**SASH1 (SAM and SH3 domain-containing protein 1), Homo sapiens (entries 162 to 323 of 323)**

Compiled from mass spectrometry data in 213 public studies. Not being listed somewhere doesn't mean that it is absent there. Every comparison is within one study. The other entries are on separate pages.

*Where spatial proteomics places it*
- cytosol: SGBS adipocytes, SGBS preadipocytes
- nucleus (UniProt gives cytoplasm): Flp-In 293 cells
- cytosol, including cytoskeleton: MCF7 cells

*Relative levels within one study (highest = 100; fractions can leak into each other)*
- skin cancer cell lines 100, bone cancer cell lines 61, soft tissue cancer cell lines 57, thyroid cancer cells 49, down to upper aerodigestive tract cancer cell lines 32
- HCC1187 cells 100, SK-BR-3 cells 91, MCF7 cells 68, HCC70 cells 49, down to LCC2 cells 37
- HCC1419 cells 100, HCC1143 cells 68, BT-20 cells 65, T47D cells 60, down to SUM149PT cells 29
- MDA-MB-453 cells 100, HCC1599 cells 94, SUM185PE cells 72, MDA-MB-468 cells 66, down to MDA-MB-231 cells 54
- foreskin fibroblasts 100, embryoid bodies 38, induced pluripotent stem cells 28
- foreskin fibroblasts 100, embryonic stem cells 43, embryoid bodies 40
- foreskin fibroblasts 100, embryonic stem cells 40, embryoid bodies 36
- COR-L24 cells 100, TT cells 48, SU.86.86 cells 1
- SK-MEL-2 cells 100, MCF7 cells 80, LPS141 cells 75, A431 cells 51, down to BLM cells 23
- MCF-12F cells mitochondria 100, T47D cells mitochondria 13, MDA-MB-231 cells mitochondria 10

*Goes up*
- chronic heat stress 39 °C for 1 day vs 37 °C, wild type, in human HEK293T cells: 1.7-fold (n=3)
- day 17 of differentiation vs day 0, in human induced pluripotent stem cells differentiated into keratinocytes in culture: 1.9-fold (n=5)
- 10 nM R1881 vs ethanol vehicle, in human LNCaP cells grown in charcoal-stripped serum medium: 2.3-fold (n=3)
- palbociclib (7 days) vs DMSO, in serum-containing medium, in human MDA-MB-231 breast cancer cells: 1.3-fold (n=2)
- ZNF217 knockout vs wild type, in human RC-K8 lymphoma cell clones: 1.7-fold (n=4)
- 1 nM R1881 for 14 h vs DMSO, in human VCaP prostate cancer cells after 2 days in hormone-deprived medium: 1.6-fold (n=3)
- 1 nM R1881 for 28 h vs DMSO, in human VCaP prostate cancer cells after 2 days in hormone-deprived medium: 2.4-fold (n=3)
- reconditioning with whole blood vs decellularized, in tissue-engineered human veins: 1.5-fold (n=15)

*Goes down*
- adrenocortical tumour vs normal adrenal tissue, in adrenal gland tissue from children: 2.5-fold (n=32)
- STBD1 siRNA knockdown vs control siRNA, in human clear cell renal cell carcinoma (ccRCC) cell line cells: 1.5-fold (n=3)
- cortical organoids (IDMA medium) vs undifferentiated iPSCs, in 10-week cortical organoids differentiated from human induced pluripotent stem cells vs human induced pluripotent stem cells (UCLiOO017-A-1 line): quantified only in iPSC (n=3)
- rosiglitazone vs solvent control, in adipocytes differentiated in culture from stromal vascular fraction cells of human subcutaneous adipose tissue: 1.6-fold (n=7)
- gefitinib-resistant HCC827/GR vs parental HCC827, in human HCC827 lung adenocarcinoma cells: quantified only in HCC827 parental (n=3)
- TGFB1 (10 ng/mL, 48 h) vs untreated, in human HCCLM3 hepatocellular carcinoma cells: quantified only in untreated (n=3)
- HCMV infection (48 h) vs mock, in wild-type cells, in human HFF-1 foreskin fibroblasts: 1.6-fold (n=4)
- HCMV infection (72 h) vs mock, in wild-type cells, in human HFF-1 foreskin fibroblasts: 1.8-fold (n=4)
- HCMV infection (72 h) vs mock, in ZAP knockout cells, in human HFF-1 foreskin fibroblasts: 1.8-fold (n=4)
- day 4 vs day 0 of neuronal differentiation, in H9 human embryonic stem cells differentiating into induced neurons by NGN2 induction: 1.4-fold (n=2)
- day 6 vs day 0 of neuronal differentiation, in H9 human embryonic stem cells differentiating into induced neurons by NGN2 induction: 1.4-fold (n=2)
- day 8 vs day 0 of neuronal differentiation, in H9 human embryonic stem cells differentiating into induced neurons by NGN2 induction: 1.4-fold (n=2)
- day 10 vs day 0 of neuronal differentiation, in H9 human embryonic stem cells differentiating into induced neurons by NGN2 induction: 1.3-fold (n=2)
- day 12 vs day 0 of neuronal differentiation, in H9 human embryonic stem cells differentiating into induced neurons by NGN2 induction: 1.3-fold (n=2)
- day 7 of neuronal induction vs undifferentiated iPSCs, in human iPSC-derived cells carrying doxycycline-inducible NGN2, cultured feeder-free: 2.2-fold (n=3)
- iPSC 201B7 vs parental dermal fibroblasts, in human induced pluripotent stem cells 201B7 vs human dermal fibroblasts HDF1388 in culture: 4.1-fold (n=3)
- day 3 of neuronal differentiation vs undifferentiated iPSCs, in human KOLF2.1J iPSCs differentiated into neurons in culture: 1.6-fold (n=5)
- day 7 of neuronal differentiation vs undifferentiated iPSCs, in human KOLF2.1J iPSCs differentiated into neurons in culture: 2.9-fold (n=5)
- day 10 of neuronal differentiation vs undifferentiated iPSCs, in human KOLF2.1J iPSCs differentiated into neurons in culture: 2.3-fold (n=5)
- day 14 of neuronal differentiation vs undifferentiated iPSCs, in human KOLF2.1J iPSCs differentiated into neurons in culture: 2.7-fold (n=5)
- day 28 of neuronal differentiation vs undifferentiated iPSCs, in human KOLF2.1J iPSCs differentiated into neurons in culture: 2-fold (n=5)
- pitavastatin plus GGPP vs pitavastatin alone, in BRAF-inhibitor resistant cells, in human K029A melanoma cells: 1.6-fold (n=3)
- LNCaP prostate cancer cells vs benign RWPE-1 cells, both in MEM, in human LNCaP prostate cancer cells vs human RWPE-1 benign prostate epithelial cells: 2.2-fold (n=3)
- 100 nM crenolanib vs DMSO control, in human MOLM-14 acute myeloid leukemia cells: 1.7-fold (n=3)
- IGF1 supplementation vs none, day 3 of differentiation, in primary human myotubes differentiated in culture from skeletal muscle myoblasts in serum-free medium: 1.6-fold (n=4)
- IGF1 supplementation vs none, day 5 of differentiation, in primary human myotubes differentiated in culture from skeletal muscle myoblasts in serum-free medium: 1.9-fold (n=4)
- day 10 vs day 1 of differentiation, without IGF1, in primary human myotubes differentiated in culture from skeletal muscle myoblasts in serum-free medium: 7.3-fold (n=4)
- day 10 vs day 1 of differentiation, with IGF1, in primary human myotubes differentiated in culture from skeletal muscle myoblasts in serum-free medium: 3.6-fold (n=4)
- RMC-7977 (168 h) vs DMSO, in human PANC-1 pancreatic cancer cells: 1.7-fold (n=3)
- PC3 prostate cancer cells vs benign RWPE-1 cells, both in MEM, in human PC3 prostate cancer cells vs human RWPE-1 benign prostate epithelial cells: 1.6-fold (n=3)
- olaparib plus abiraterone vs olaparib alone (24 h), in patient-derived organoids from metastatic prostate cancer (line B110L): 1.9-fold (n=2)
- day 18 vs day 0 of neuronal induction, 2D culture, in human ReNcell neural stem cells differentiated into neurons: 1.3-fold (n=2)
- day 3 vs day 0 of neuronal induction, 3D culture, in human ReNcell neural stem cells differentiated into neurons: 1.5-fold (n=2)
- day 8 vs day 0 of neuronal induction, 3D culture, in human ReNcell neural stem cells differentiated into neurons: 1.5-fold (n=2)
- day 18 vs day 0 of neuronal induction, 3D culture, in human ReNcell neural stem cells differentiated into neurons: 1.6-fold (n=2)
- rosiglitazone vs DMSO (8 days), in in vitro differentiated human SGBS adipocytes: 1.8-fold (n=3)
- 10 µM TBBPS vs DMSO (8 days), in in vitro differentiated human SGBS adipocytes: 1.6-fold (n=4)
- 10 µM TCBPS vs DMSO (8 days), in in vitro differentiated human SGBS adipocytes: 1.7-fold (n=4)
- GPX1 shRNA knockdown vs non-targeting control shRNA, in human T-5H-FC#1 myxoid liposarcoma model cells transduced with lentiviral shRNA, grown as adherent monolayer cultures: 2-fold (n=3)
- temozolomide for 21 days vs untreated, in human U251 glioblastoma cells under continuous temozolomide treatment: 1.6-fold (n=5)
- TBXT-inhibiting DARPin D4 vs control DARPin E3_5, both with non-targeting sgRNA, in human UM-Chor1 chordoma cells expressing Cas9: 4-fold (n=3)
- TBXT-inhibiting DARPin D4 vs control DARPin E3_5, both with IGFBP3 knockout, in human UM-Chor1 chordoma cells expressing Cas9: 5.2-fold (n=3)

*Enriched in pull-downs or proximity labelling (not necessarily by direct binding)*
- EPHA2-BirA*-FLAG BioID vs YFP-BirA*-FLAG control, in streptavidin pull-downs from human HEK293 T-REx cells expressing BirA*-FLAG fusions, induced with tetracycline and treated with biotin: 4.8-fold (n=3)

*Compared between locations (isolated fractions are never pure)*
- fibroblasts vs iPSCs, in Homo sapiens: 3.6-fold higher (n=3)
- foreskin fibroblasts vs H9 embryonic stem cells, in Homo sapiens: 2.3-fold higher (n=3)
- foreskin fibroblasts vs HS980 embryonic stem cells, in Homo sapiens: 2.4-fold higher (n=3)
- immortalized HCMEC/D3 cells vs primary HBMVEC, in Homo sapiens: 2.2-fold lower (n=3)
- fibroblast-like synoviocytes vs mesenchymal stromal cells, in Homo sapiens: 1.8-fold higher (n=5)

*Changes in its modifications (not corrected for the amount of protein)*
- S101 phosphorylation (O94885): 10% serum (10 min) vs untreated, in human cardiac myocytes (HCM) in culture: 1.5-fold lower (n=4)
- S101 phosphorylation (O94885): 10% serum (10 min) vs untreated, in human DLD-1 cells: 1.7-fold lower (n=4)
- S101 phosphorylation (O94885): 10% serum (10 min) vs untreated, in human HaCaT cells: 5.7-fold lower (n=4)
- S101 phosphorylation (O94885): cardiac progenitor cell EVs (30 min) vs PBS, in human HMEC-1 microvascular endothelial cells: 1.6-fold higher (n=3)
- S101 phosphorylation (O94885): 10% serum (10 min) vs untreated, in human ML-1 cells: 2.7-fold lower (n=4)
- S1025 phosphorylation (O94885): 10% serum (10 min) vs untreated, in human cardiac myocytes (HCM) in culture: 43-fold lower (n=4)
- S1028 phosphorylation (O94885): cisplatin for 24 h vs untreated, V5 control cells, in human OVCAR5 ovarian cancer cells: 3.1-fold higher (n=4)
- S1028 phosphorylation (O94885): cisplatin for 24 h vs untreated, V5-CT45 cells, in human OVCAR5 ovarian cancer cells: 2.6-fold higher (n=4)
- S1031 phosphorylation (O94885): cisplatin for 24 h vs untreated, V5 control cells, in human OVCAR5 ovarian cancer cells: quantified only in V5 cisplatin 24h (n=4)
- S1031 phosphorylation (O94885): cisplatin for 24 h vs untreated, V5-CT45 cells, in human OVCAR5 ovarian cancer cells: quantified only in CT45 cisplatin 24h (n=4)
- S119 phosphorylation (O94885): 10% serum (10 min) vs untreated, in human cardiac myocytes (HCM) in culture: 14-fold lower (n=4)
- S137 phosphorylation (O94885): brigatinib (2.5 µM, 1 h) vs untreated, in human OVCAR-8 ovarian cancer cells: 2.4-fold lower (n=3)
- S137 phosphorylation (O94885): brigatinib (2.5 µM, 24 h) vs untreated, in human OVCAR-8 ovarian cancer cells: 2.1-fold lower (n=3)
- S137 phosphorylation (O94885): USP7 inhibitor (4 h) vs untreated, in human retinal pigment epithelial cells: 1.5-fold lower (n=2)
- S137 phosphorylation (O94885): 2 µM rosiglitazone vs solvent control, in differentiated human SGBS adipocytes at day 12: 3.5-fold lower (n=4)
- S137 phosphorylation (O94885): differentiated adipocytes (solvent) vs preadipocytes, in differentiated human SGBS adipocytes at day 12 vs human SGBS preadipocytes: quantified only in solvent (n=4)
- S137 phosphorylation (O94885): 4 days vs 0 min of differentiation, in human pluripotent stem cells differentiating into cerebral organoids: 1.6-fold higher (n=4)
- S137 phosphorylation (O94885): 8 days vs 0 min of differentiation, in human pluripotent stem cells differentiating into cerebral organoids: 1.4-fold higher (n=4)
- S248 phosphorylation (O94885): 10 µM L41 (72 h) vs untreated, in human U251 glioblastoma cells: 1.6-fold higher (n=4)
- S248 phosphorylation (O94885): 10 µM ALGERNON (72 h) vs untreated, in human U251 glioblastoma cells: 1.5-fold lower (n=4)
- S267 phosphorylation (O94885): trametinib (1 µM, 2 h) vs DMSO, in human WM239a melanoma cells stably expressing BRAF V600E: 4.6-fold lower (n=4)
- S285 phosphorylation (O94885): 10% serum (10 min) vs untreated, in human BT-474 cells: 14-fold lower (n=4)
- S297 phosphorylation (O94885): 10% serum (10 min) vs untreated, in human cardiac myocytes (HCM) in culture: 2.7-fold higher (n=4)
- S320 phosphorylation (O94885): brigatinib (2.5 µM, 24 h) vs untreated, in human OVCAR-8 ovarian cancer cells: 1.4-fold higher (n=3)
- S355 phosphorylation (O94885): VEGFA (5 min) vs untreated, in human coronary artery endothelial cells in culture: quantified only in VEGFA 5 min (n=4)
- S355 phosphorylation (O94885): VEGFA (15 min) vs untreated, in human coronary artery endothelial cells in culture: quantified only in VEGFA 15 min (n=4)
- S355 phosphorylation (O94885): Prostetin (250 nM, 1 h) vs DMSO, both stimulated with bFGF, in human D425 medulloblastoma cells: 1.5-fold lower (n=3)
- S387 phosphorylation (O94885): DYRK1A(WT)-SFB overexpression vs parental, in human RPE-1 retinal pigment epithelial cells: 1.3-fold lower (n=4)
- S387 phosphorylation (O94885): kinase-dead DYRK1A(K188R)-SFB vs wild-type DYRK1A-SFB overexpression, in human RPE-1 retinal pigment epithelial cells: 1.5-fold higher (n=4)
- S399 phosphorylation (O94885): 10% serum (10 min) vs untreated, in human ML-1 cells: 37-fold higher (n=4)
- S407 phosphorylation (O94885): 10% serum (10 min) vs untreated, in human BT-474 cells: 1.6-fold lower (n=4)
- S407 phosphorylation (O94885): 10% serum (10 min) vs untreated, in human HaCaT cells: 2-fold higher (n=4)
- S407 phosphorylation (O94885): Salmonella infection (30 min) vs uninfected, in human HCT116 cells: 1.9-fold higher (n=3)
- S407 phosphorylation (O94885): calcium ionophore-derived EVs (30 min) vs PBS, in human HMEC-1 microvascular endothelial cells: 1.6-fold lower (n=3)
- S407 phosphorylation (O94885): DYRK1B-SFB overexpression (doxycycline, 36 h) vs DYRK1B control line, in human RPE1 epithelial cells: 2-fold lower (n=2)
- S407 phosphorylation (O94885): DYRK1A(WT)-SFB overexpression vs parental, in human RPE-1 retinal pigment epithelial cells: 1.4-fold lower (n=4)
- S407 phosphorylation (O94885): 2 µM rosiglitazone vs solvent control, in differentiated human SGBS adipocytes at day 12: quantified only in rosiglitazone (n=4)
- S407 phosphorylation (O94885): differentiated adipocytes (solvent) vs preadipocytes, in differentiated human SGBS adipocytes at day 12 vs human SGBS preadipocytes: quantified only in preadipocytes (n=4)
- S442 phosphorylation (O94885): glucagon vs vehicle, in human hepatocellular carcinoma cells, phosphopeptide-enriched: 8.8-fold higher (n=4)
- S442 and/or S446 phosphorylation (O94885): 2 µM rosiglitazone vs solvent control, in differentiated human SGBS adipocytes at day 12: 1.5-fold lower (n=4)
- S442 and/or S446 phosphorylation (O94885): differentiated adipocytes (solvent) vs preadipocytes, in differentiated human SGBS adipocytes at day 12 vs human SGBS preadipocytes: 2-fold higher (n=4)
- S472 phosphorylation (O94885): 10% serum (10 min) vs untreated, in human cardiac myocytes (HCM) in culture: 54-fold lower (n=4)
- S486 phosphorylation (O94885): 10% serum (10 min) vs untreated, in human cardiac myocytes (HCM) in culture: 2.8-fold higher (n=4)
- S486 phosphorylation (O94885): 10% serum (10 min) vs untreated, in human DLD-1 cells: 5.5-fold higher (n=4)
- S486 phosphorylation (O94885): 2 µM rosiglitazone vs solvent control, in differentiated human SGBS adipocytes at day 12: 7.6-fold lower (n=4)
- S507 phosphorylation (O94885): monkeypox virus infection (24 h) vs mock, in human foreskin fibroblast HFF-1 cells: 4.4-fold lower (n=5)
- S507 phosphorylation (O94885): USP7 inhibitor (4 h) vs untreated, in human retinal pigment epithelial cells: 1.4-fold lower (n=2)
- S507 phosphorylation (O94885): okadaic acid vs untreated, in human retinal pigment epithelial cells: 2-fold lower (n=3)
- S507 phosphorylation (O94885): differentiated adipocytes (solvent) vs preadipocytes, in differentiated human SGBS adipocytes at day 12 vs human SGBS preadipocytes: 2.6-fold lower (n=4)
- S510 phosphorylation (O94885): monkeypox virus infection (24 h) vs mock, in human foreskin fibroblast HFF-1 cells: 3.8-fold lower (n=5)
- S510 phosphorylation (O94885): 10 µM L41 (72 h) vs untreated, in human U251 glioblastoma cells: 2-fold higher (n=4)
- S701 phosphorylation (O94885): cisplatin for 24 h vs untreated, V5 control cells, in human OVCAR5 ovarian cancer cells: 2.6-fold higher (n=4)
- S701 phosphorylation (O94885): differentiated adipocytes (solvent) vs preadipocytes, in differentiated human SGBS adipocytes at day 12 vs human SGBS preadipocytes: 2.9-fold higher (n=4)
- S721 phosphorylation (O94885): 10% serum (10 min) vs untreated, in human cardiac myocytes (HCM) in culture: 3.1-fold lower (n=4)
- S721 phosphorylation (O94885): 10% serum (10 min) vs untreated, in human ML-1 cells: 2.1-fold lower (n=4)
- S721 phosphorylation (O94885): differentiated adipocytes (solvent) vs preadipocytes, in differentiated human SGBS adipocytes at day 12 vs human SGBS preadipocytes: quantified only in preadipocytes (n=4)
- S721 phosphorylation (O94885): 10 µM ALGERNON (72 h) vs untreated, in human U251 glioblastoma cells: 1.6-fold lower (n=4)
- S743 phosphorylation (O94885): glucagon vs vehicle, in human hepatocellular carcinoma cells, phosphopeptide-enriched: quantified only in glucagon (n=4)
- S743 phosphorylation (O94885): cisplatin for 24 h vs untreated, V5-CT45 cells, in human OVCAR5 ovarian cancer cells: 2.2-fold lower (n=4)
- S743 phosphorylation (O94885): vvDD-IL2 vaccinia virus infection vs mock, in human PANC-1 pancreatic carcinoma cells: 1.5-fold lower (n=4)
- S743 phosphorylation (O94885): okadaic acid vs untreated, in human retinal pigment epithelial cells: 1.4-fold higher (n=3)
- S813 phosphorylation (O94885): RICTOR shRNA vs scrambled shRNA, both not irradiated, in human ACHN kidney cancer cells with RICTOR shRNA vs human ACHN kidney cancer cells with scrambled shRNA: 1.7-fold lower (n=4)
- S813 phosphorylation (O94885): VEGFA (5 min) vs untreated, in human coronary artery endothelial cells in culture: 3.2-fold higher (n=4)
- S813 phosphorylation (O94885): 10% serum (10 min) vs untreated, in human HepG2 cells: 1.5-fold higher (n=4)
- S813 phosphorylation (O94885): long-term estrogen-deprived (LTED) vs parental, both serum-starved and unstimulated, in human MCF7 breast cancer cells: 3.6-fold higher (n=3)
- S813 phosphorylation (O94885): cisplatin for 24 h vs untreated, V5-CT45 cells, in human OVCAR5 ovarian cancer cells: 2.1-fold lower (n=4)
- S813 phosphorylation (O94885): USP7 inhibitor (2 h) vs untreated, in human retinal pigment epithelial cells: 2-fold lower (n=3)
- S813 phosphorylation (O94885): USP7 inhibitor (4 h) vs untreated, in human retinal pigment epithelial cells: 2.1-fold lower (n=2)
- S813 phosphorylation (O94885): 2 µM rosiglitazone vs solvent control, in differentiated human SGBS adipocytes at day 12: 2-fold lower (n=4)
- S821 phosphorylation (O94885): 10% serum (10 min) vs untreated, in human cardiac myocytes (HCM) in culture: 5.7-fold lower (n=4)
- S821 phosphorylation (O94885): 10% serum (10 min) vs untreated, in human ML-1 cells: 3.7-fold lower (n=4)
- S821 phosphorylation (O94885): 2 µM rosiglitazone vs solvent control, in differentiated human SGBS adipocytes at day 12: 2.4-fold lower (n=4)
- S821 phosphorylation (O94885): differentiated adipocytes (solvent) vs preadipocytes, in differentiated human SGBS adipocytes at day 12 vs human SGBS preadipocytes: 1.9-fold higher (n=4)
- S839 phosphorylation (O94885): 10% serum (10 min) vs untreated, in human cardiac myocytes (HCM) in culture: 78-fold lower (n=4)
- S90 phosphorylation (O94885): 10% serum (10 min) vs untreated, in human DLD-1 cells: 1.6-fold higher (n=4)
- S90 phosphorylation (O94885): glucagon vs vehicle, in human hepatocellular carcinoma cells, phosphopeptide-enriched: 2-fold higher (n=4)
- S90 phosphorylation (O94885): calcium ionophore-derived EVs (30 min) vs PBS, in human HMEC-1 microvascular endothelial cells: 1.8-fold lower (n=3)
- S90 phosphorylation (O94885): 500 nM HSND80 (24 h) vs DMSO, in human MDA-MB-231 breast cancer cells: 2.6-fold higher (n=4)
- S90 phosphorylation (O94885): 2 µM rosiglitazone vs solvent control, in differentiated human SGBS adipocytes at day 12: 1.5-fold lower (n=4)
- S90 phosphorylation (O94885): differentiated adipocytes (solvent) vs preadipocytes, in differentiated human SGBS adipocytes at day 12 vs human SGBS preadipocytes: 2.3-fold lower (n=4)
- S90 phosphorylation (O94885): 4 days vs 0 min of differentiation, in human pluripotent stem cells differentiating into cerebral organoids: 1.7-fold higher (n=4)
- S90 and/or S101 phosphorylation (O94885): cisplatin for 24 h vs untreated, V5-CT45 cells, in human OVCAR5 ovarian cancer cells: 3.1-fold higher (n=4)
- S923 phosphorylation (O94885): differentiated adipocytes (solvent) vs preadipocytes, in differentiated human SGBS adipocytes at day 12 vs human SGBS preadipocytes: quantified only in preadipocytes (n=4)
- T1030 phosphorylation (O94885): 10% serum (10 min) vs untreated, in human DLD-1 cells: 2.1-fold lower (n=4)
- T1030 phosphorylation (O94885): 10% serum (10 min) vs untreated, in human HaCaT cells: 3.2-fold higher (n=4)
- T1030 and/or S1031 phosphorylation (O94885): okadaic acid vs untreated, in human retinal pigment epithelial cells: 1.4-fold higher (n=3)
- T286 phosphorylation (O94885): 10% serum (10 min) vs untreated, in human cardiac myocytes (HCM) in culture: 38-fold higher (n=4)
- T444 phosphorylation (O94885): DYRK1B-SFB overexpression (doxycycline, 36 h) vs DYRK1B control line, in human RPE1 epithelial cells: 1.3-fold lower (n=2)
- T689 phosphorylation (O94885): 2 µM rosiglitazone vs solvent control, in differentiated human SGBS adipocytes at day 12: quantified only in solvent (n=4)
- T768 phosphorylation (O94885): 10% serum (10 min) vs untreated, in human cardiac myocytes (HCM) in culture: 110-fold lower (n=4)
- T830 phosphorylation (O94885): 2 µM rosiglitazone vs solvent control, in differentiated human SGBS adipocytes at day 12: 3.3-fold lower (n=4)
- T830 phosphorylation (O94885): differentiated adipocytes (solvent) vs preadipocytes, in differentiated human SGBS adipocytes at day 12 vs human SGBS preadipocytes: 2-fold higher (n=4)
- Y469 phosphorylation (O94885): 10% serum (10 min) vs untreated, in human cardiac myocytes (HCM) in culture: 9.7-fold higher (n=4)